Title: CDC42BPB – CDC42 binding protein kinase beta (DMPK-like) in Equus caballus

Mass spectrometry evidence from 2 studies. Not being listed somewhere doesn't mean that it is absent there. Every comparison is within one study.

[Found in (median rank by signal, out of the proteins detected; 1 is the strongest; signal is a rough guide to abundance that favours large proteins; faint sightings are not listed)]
articular cartilage; no. 1800 of 3000 (1 study)
left atrium; no. 2400 of 4500 (1 study)
right atrium; no. 2600 of 4800 (1 study)
left ventricle; no. 2500 of 4500 (1 study)
right ventricle; no. 2500 of 4600 (1 study)